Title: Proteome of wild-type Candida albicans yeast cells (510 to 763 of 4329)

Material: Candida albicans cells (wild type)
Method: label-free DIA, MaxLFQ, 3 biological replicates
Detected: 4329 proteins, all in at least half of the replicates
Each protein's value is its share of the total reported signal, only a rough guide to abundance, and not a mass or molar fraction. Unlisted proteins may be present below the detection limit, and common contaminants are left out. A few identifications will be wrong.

YIM1 – Yim1p — 0.026%
LYS22 – homocitrate synthase — 0.026%
ERG5 – C-22 sterol desaturase ERG5 — 0.025%
SER2 – phosphoserine phosphatase — 0.025%
NAD5 – NADH-ubiquinone oxidoreductase chain 5 — 0.025%
GLK1 – Phosphotransferase — 0.025%
UBA1 – Ubiquitin-activating enzyme E1 1 — 0.025%
SUI2 – Eukaryotic translation initiation factor 2 subunit alpha — 0.025%
GCD7 – Translation initiation factor eIF2B subunit beta — 0.025%
NUO3 – Uncharacterized protein — 0.025%
NAP1 – Nucleosome assembly protein 1 — 0.024%
RPC10 – DNA-directed RNA polymerase core subunit — 0.024%
TFS1 – Tfs1p — 0.024%
FAD2 – Fad2p — 0.024%
GLY1 – low-specificity L-threonine aldolase — 0.024%
CAALFM_C101910WA – Uncharacterized protein — 0.024%
HOM2 – Aspartate-semialdehyde dehydrogenase — 0.024%
FESUR1 – Fesur1p — 0.024%
PRX1 – Thioredoxin peroxidase — 0.024%
CAALFM_C505250CA – Small ribosomal subunit protein uS7m — 0.024%
CAALFM_C106770WA – Oxidoreductase — 0.024%
SUP35 – Eukaryotic peptide chain release factor GTP-binding subunit — 0.024%
CDR1 – Pleiotropic ABC efflux transporter of multiple drugs CDR1 — 0.024%
CAALFM_C201030WA – Mitochondrial 54S ribosomal protein YmL47 — 0.024%
GDI1 – Rab GDP dissociation inhibitor — 0.024%
SEC4 – Ras-related protein SEC4 — 0.024%
CAALFM_C500310CA – Uncharacterized protein — 0.024%
MDG1 – Mdg1p — 0.024%
CAALFM_C702460CA – GPN-loop GTPase — 0.024%
DBP5 – ATP-dependent RNA helicase DBP5 — 0.024%
CAALFM_C208840WA – Multifunctional methyltransferase subunit trm112 — 0.024%
GLX3 – Glyoxalase 3 — 0.023%
UAP1 – UDP-N-acetylglucosamine diphosphorylase — 0.023%
CAALFM_C112680WA – Ribosome biosynthesis protein — 0.023%
SSH1 – Ssh1p — 0.023%
ALO1 – D-arabinono-1,4-lactone oxidase — 0.023%
CCC1 – Ccc1p — 0.023%
MSS116 – ATP-dependent RNA helicase MSS116, mitochondrial — 0.023%
CAALFM_C202270CA – Small ribosomal subunit protein uS8m — 0.023%
TAF14 – TATA-binding protein-associated factor — 0.023%
CAALFM_C600550WA – Mitochondrial 37S ribosomal protein PET123 — 0.023%
CAALFM_C500790CA – Nrd1 complex RNA-binding subunit — 0.023%
RDI1 – Rho GDP-dissociation inhibitor — 0.023%
CAALFM_C209650WA – RRM domain-containing protein — 0.023%
CAALFM_C703270WA – Uncharacterized protein — 0.023%
CAALFM_C109020WA – 4Fe-4S ferredoxin-type domain-containing protein — 0.023%
SLR1 – Slr1p — 0.023%
CAALFM_C200360CA – Xaa-Pro aminopeptidase — 0.023%
MRPL3 – Mitochondrial 54S ribosomal protein YmL3 — 0.023%
HAS1 – ATP-dependent RNA helicase HAS1 — 0.022%
SMD1 – Small nuclear ribonucleoprotein Sm D1 — 0.022%
URA5 – orotate phosphoribosyltransferase — 0.022%
CAALFM_C704210CA – Cysteine synthase 1 — 0.022%
GPH1 – Alpha-1,4 glucan phosphorylase — 0.022%
CAALFM_C102430CA – Eukaryotic translation initiation factor 2A — 0.022%
CDC28 – Cyclin-dependent kinase 1 — 0.022%
ACO2 – Aconitate hydratase, mitochondrial — 0.022%
RPT5 – 26S proteasome regulatory subunit 6A — 0.022%
MRD1 – Multiple RNA-binding domain-containing protein 1 — 0.022%
CAALFM_C603380WA – K Homology domain-containing protein — 0.022%
RPN7 – Proteasome regulatory particle lid subunit — 0.022%
PFK1 – ATP-dependent 6-phosphofructokinase — 0.022%
CAALFM_CR02620CA – NADH-ubiquinone oxidoreductase — 0.022%
FDH1 – Formate dehydrogenase — 0.022%
NAM7 – ATP-dependent RNA helicase — 0.022%
HTA2 – Histone H2A.2 — 0.022%
MIS12 – Mis12p — 0.022%
RPA135 – DNA-directed RNA polymerase subunit beta — 0.022%
CPR3 – Peptidyl-prolyl cis-trans isomerase — 0.022%
MAK21 – RNA-binding ribosome biosynthesis protein — 0.021%
GET3 – ATPase GET3 — 0.021%
CAALFM_C110470WA – Small ribosomal subunit protein uS5m — 0.021%
CAALFM_C204570WA – rRNA-processing protein EBP2 — 0.021%
NIK1 – Histidine protein kinase NIK1 — 0.021%
MCR1 – NADH-cytochrome b5 reductase 2 — 0.021%
YWP1 – Yeast-form wall Protein 1 — 0.021%
CAALFM_C114450CA – Xaa-Pro dipeptidase — 0.021%
CDR4 – Cdr4p — 0.021%
NMT1 – Glycylpeptide N-tetradecanoyltransferase — 0.021%
YPT1 – Rab family GTPase — 0.021%
MYO2 – Myosin 2 — 0.021%
HSP12 – Hsp12p — 0.021%
CAALFM_C111860WA – K Homology domain-containing protein — 0.021%
SEC14 – SEC14 cytosolic factor — 0.021%
PPR13 – Uncharacterized protein — 0.021%
PUT2 – Multifunctional fusion protein — 0.021%
PRE6 – Proteasome subunit alpha type — 0.021%
CAALFM_C602370CA – Small ribosomal subunit protein mS29 — 0.021%
CAALFM_C205760CA – NADH dehydrogenase [ubiquinone] 1 alpha subcomplex subunit 1 — 0.021%
SPB1 – AdoMet-dependent rRNA methyltransferase SPB1 — 0.021%
CAR1 – Arginase — 0.021%
CTP1 – Mitochondrial thiamine pyrophosphate carrier 1 — 0.021%
UGP1 – UTP--glucose-1-phosphate uridylyltransferase — 0.021%
PMR1 – Calcium-transporting ATPase — 0.02%
CAALFM_C603960WA – Dipeptidyl peptidase 3 — 0.02%
RAD1 – SsDNA endodeoxyribonuclease — 0.02%
MRP7 – Large ribosomal subunit protein bL27m — 0.02%
EFG1 – Enhanced filamentous growth protein 1 — 0.02%
TIM50 – Mitochondrial import inner membrane translocase subunit TIM50 — 0.02%
SEC26 – Coatomer subunit beta — 0.02%
HNT1 – Adenosine 5'-monophosphoramidase HNT1 — 0.02%
VAC8 – Vacuolar protein 8 — 0.02%
DNM1 – dynamin GTPase — 0.02%
GPX31 – Glutathione peroxidase — 0.02%
GIM5 – Gim5p — 0.02%
URA6 – Uridylate kinase — 0.02%
RPL7 – Rpl7p — 0.02%
IDP1 – Isocitrate dehydrogenase [NADP] — 0.02%
CAALFM_C301520CA – Zinc finger CCCH domain-containing protein 15 — 0.02%
CAALFM_C602690CA – RRM domain-containing protein — 0.02%
MET2 – Homoserine O-acetyltransferase — 0.02%
FLU1 – Major facilitator superfamily multidrug transporter FLU1 — 0.02%
CAALFM_C101590CA – DNA-directed RNA polymerase subunit beta — 0.019%
RPN6 – Proteasome regulatory particle lid subunit — 0.019%
SEC61 – Protein transport protein SEC61 subunit alpha — 0.019%
MIC60 – MICOS complex subunit MIC60 — 0.019%
RLP24 – Ribosome biogenesis protein RLP24 — 0.019%
LHP1 – Lhp1p — 0.019%
PBS2 – mitogen-activated protein kinase kinase — 0.019%
TRM2 – tRNA (uracil(54)-C(5))-methyltransferase — 0.019%
COQ6 – Ubiquinone biosynthesis monooxygenase COQ6, mitochondrial — 0.019%
RPF2 – Ribosome production factor 2 homolog — 0.019%
ATP19 – F1F0 ATP synthase subunit k — 0.019%
CAALFM_CR09510CA – Probable electron transfer flavoprotein subunit beta — 0.019%
CAALFM_C404970CA – MICOS complex subunit MIC10 — 0.019%
CAT1 – Peroxisomal catalase — 0.019%
URA4 – dihydroorotase — 0.019%
TRP5 – Tryptophan synthase — 0.019%
CAALFM_C111120CA – Protein GVP36 — 0.019%
CCP1 – Cytochrome c peroxidase, mitochondrial — 0.019%
CRM1 – Exportin — 0.019%
AIP2 – D-2-hydroxyglutarate dehydrogenase, mitochondrial — 0.019%
CSI2 – Csi2p — 0.019%
NTF2 – Nuclear transport factor 2 — 0.019%
MRPL10 – Mitochondrial 54S ribosomal protein YmL10/YmL18 — 0.019%
CCT8 – CCT-theta — 0.019%
CAALFM_C107630WA – Monothiol glutaredoxin-5, mitochondrial — 0.019%
CAALFM_C205590CA – Amidotransferase — 0.019%
SDA1 – Protein SDA1 — 0.019%
CAALFM_C502210WA – Golgi to ER traffic protein 4 — 0.019%
GDH3 – Glutamate dehydrogenase — 0.018%
WBP1 – Dolichyl-diphosphooligosaccharide--protein glycosyltransferase subunit WBP1 — 0.018%
MMD1 – Isoleucine biosynthesis protein — 0.018%
TCB3 – Uncharacterized protein — 0.018%
RAC1 – Rho family GTPase — 0.018%
CAALFM_CR07760WA – Small ribosomal subunit protein uS19m — 0.018%
AAT22 – Aspartate aminotransferase — 0.018%
CAALFM_CR04650WA – Tubulin-specific chaperone A — 0.018%
SSN6 – Transcription regulator — 0.018%
ADH5 – Adh5p — 0.018%
NSP1 – Nucleoporin NSP1 — 0.018%
UTP9 – Utp9p — 0.018%
PHR1 – pH-responsive protein 1 — 0.018%
CAALFM_C100700WA – Complex 1 LYR protein domain-containing protein — 0.018%
CAALFM_C106070WA – Mitochondrial 37S ribosomal protein MRPS12 — 0.018%
CAALFM_C100210CA – Glucose-signaling factor 2 — 0.018%
GLR1 – Glutathione reductase — 0.018%
LKH1 – Leucine aminopeptidase 2 — 0.018%
GRE3 – D-xylose reductase [NAD(P)H] — 0.018%
ZPR1 – Zinc finger-containing protein — 0.018%
CAALFM_C205160CA – PUM-HD domain-containing protein — 0.018%
ADE2 – Phosphoribosylaminoimidazole carboxylase — 0.018%
CAALFM_C207420WA – Sedoheptulose-bisphosphatase — 0.018%
FMA1 – Fma1p — 0.018%
HMT1 – Protein-arginine omega-N methyltransferase — 0.018%
CAALFM_C305280CA – Elongation of fatty acids protein — 0.018%
PFY1 — 0.017%
ERG7 – Lanosterol synthase — 0.017%
CAALFM_C203950WA – Large ribosomal subunit protein bL28m — 0.017%
TRP3 – Multifunctional tryptophan biosynthesis protein — 0.017%
RPT1 – 26S proteasome regulatory subunit 7 homolog — 0.017%
PHO84 – Phosphate transporter — 0.017%
KAE1 – tRNA N6-adenosine threonylcarbamoyltransferase — 0.017%
STI1 – Hsp90 cochaperone — 0.017%
MET1 – Uroporphyrinogen-III C-methyltransferase — 0.017%
SKP1 – E3 ubiquitin ligase complex SCF subunit — 0.017%
PSD1 – Phosphatidylserine decarboxylase proenzyme 1, mitochondrial — 0.017%
AGO1 – Ago1p — 0.017%
CAALFM_C703000CA – Large ribosomal subunit protein bL21m — 0.017%
MRPL37 – Large ribosomal subunit protein mL54 — 0.017%
CAALFM_CR10750CA – Zinc finger C2H2 LYAR-type domain-containing protein — 0.017%
CMD1 – Calmodulin — 0.017%
LSM4 – LSM complex subunit LSM4 — 0.017%
SEC24 – Protein transport protein SEC24 — 0.017%
SSO2 – Protein transport protein SSO2 — 0.017%
CAALFM_C500150CA – Importin subunit alpha — 0.017%
ADA2 – Transcriptional adapter 2 — 0.017%
RVB2 – RuvB-like helicase 2 — 0.017%
UTP5 – Utp5p — 0.017%
CAALFM_C502010CA – DUF3835 domain-containing protein — 0.017%
TCP1 – T-complex protein 1 subunit alpha — 0.017%
CAALFM_C114500CA – Polyamine acetyltransferase — 0.017%
DRS1 – ATP-dependent RNA helicase DRS1 — 0.017%
END3 – Actin cytoskeleton-regulatory complex protein END3 — 0.017%
ERG6 – Sterol 24-C-methyltransferase — 0.017%
PDX1 – Dihydrolipoamide dehydrogenase-binding protein of pyruvate dehydrogenase complex — 0.017%
TTR1 – Dithiol glutaredoxin — 0.017%
EMP24 – Emp24p — 0.017%
CAALFM_C702780WA – Ran guanyl-nucleotide exchange factor — 0.017%
CAALFM_C205750WA – Ribosome biogenesis protein NOP53 — 0.017%
RIB3 – 3,4-dihydroxy-2-butanone 4-phosphate synthase — 0.017%
CAALFM_C405810WA – J domain-containing protein — 0.016%
CAALFM_C207680WA – Large ribosomal subunit protein uL5m — 0.016%
SEC13 – Protein transport protein SEC13 — 0.016%
ADE4 – Amidophosphoribosyltransferase — 0.016%
MAS2 – Alpha-MPP — 0.016%
WRS1 – Tryptophan--tRNA ligase, cytoplasmic — 0.016%
GCV1 – Aminomethyltransferase — 0.016%
CAALFM_C602740WA – NADH dehydrogenase [ubiquinone] 1 beta subcomplex subunit 9 — 0.016%
CAALFM_C201740CA – Large ribosomal subunit protein mL60 — 0.016%
MIA40 – Mitochondrial intermembrane space import and assembly protein 40 — 0.016%
ERB1 – Ribosome biogenesis protein ERB1 — 0.016%
SLC1 – 1-acyl-sn-glycerol-3-phosphate acyltransferase — 0.016%
CAALFM_C403290WA – XPG-I domain-containing protein — 0.016%
PRE8 – Proteasome subunit alpha type — 0.016%
AAT21 – Aspartate aminotransferase — 0.016%
RPA190 – DNA-directed RNA polymerase subunit — 0.016%
DPM1 – Dolichol-phosphate mannosyltransferase subunit 1 — 0.016%
PRD1 – Metalloendopeptidase — 0.016%
FUM11 – fumarate hydratase — 0.016%
CAALFM_C604560WA – Probable electron transfer flavoprotein subunit alpha — 0.016%
CAALFM_C210860CA – Uroporphyrinogen decarboxylase — 0.016%
CAALFM_C113690CA – SNAP receptor — 0.016%
MRPL51 – Large ribosomal subunit protein mL43 — 0.016%
PAM16 – Mitochondrial import inner membrane translocase subunit TIM16 — 0.016%
CAALFM_C703850WA – Nucleolar complex-associated protein 3 — 0.016%
GCV2 – Glycine cleavage system P protein — 0.016%
PRE10 – Proteasome subunit alpha type — 0.016%
RNA1 – GTPase-activating protein — 0.016%
ARC19 – Actin-related protein 2/3 complex subunit 4 — 0.016%
YPK1 – non-specific serine/threonine protein kinase — 0.016%
ARO1 – Pentafunctional AROM polypeptide — 0.016%
GBP2 – Single-stranded telomeric DNA-binding/mRNA-binding protein — 0.016%
PRS1 – ribose-phosphate diphosphokinase — 0.016%
ECM17 – Sulfite reductase [NADPH] subunit beta — 0.016%
NOG2 – Nucleolar GTP-binding protein 2 — 0.016%
HRT2 – Sugar phosphate phosphatase — 0.016%
PWP1 – rRNA-processing protein — 0.016%
CAALFM_C603730CA – Mitochondrial 37S ribosomal protein MRP4 — 0.016%
RAI1 – Decapping nuclease RAI1 — 0.016%
FRE10 – ferric-chelate reductase (NADPH) — 0.016%
SHP1 – Protein phosphatase regulator — 0.015%
CAALFM_C501870WA – Peptide alpha-N-acetyltransferase complex A subunit — 0.015%
CAALFM_C207030CA – Mitochondrial 54S ribosomal protein MRPL50 — 0.015%
PMT2 – Dolichyl-phosphate-mannose--protein mannosyltransferase 2 — 0.015%
CAALFM_C200790CA – Diacylglycerol kinase — 0.015%
TIM17 – Mitochondrial import inner membrane translocase subunit TIM17 — 0.015%
CAALFM_C300130CA – LsmAD domain-containing protein — 0.015%
FET34 – Ferroxidase — 0.015%
CAALFM_C210740CA – Tetratricopeptide repeat-containing protein — 0.015%
CAALFM_C108080CA – NADH dehydrogenase [ubiquinone] 1 alpha subcomplex subunit 13 — 0.015%
ADE1 – Phosphoribosylaminoimidazole-succinocarboxamide synthase — 0.015%
ARC40 – Actin-related protein 2/3 complex subunit — 0.015%
UGA1 – 4-aminobutyrate aminotransferase — 0.015%